# 5566843 (Large ribosomal subunit protein eL33) in Aedes aegypti

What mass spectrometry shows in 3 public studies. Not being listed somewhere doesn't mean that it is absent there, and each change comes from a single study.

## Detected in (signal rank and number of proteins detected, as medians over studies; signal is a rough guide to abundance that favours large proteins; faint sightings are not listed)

- midgut — no. 75 of 2900 (1 study)
- Aag-2 cells — no. 140 of 1400 (1 study)
- Aag-2 cells (Aedes aegypti with Chikungunya virus) — no. 170 of 1300 (1 study)
- embryo (Aedes aegypti with Wolbachia pipientis) — no. 300 of 1000 (1 study)
- testis (Aedes aegypti with Wolbachia pipientis) — no. 720 of 2400 (1 study)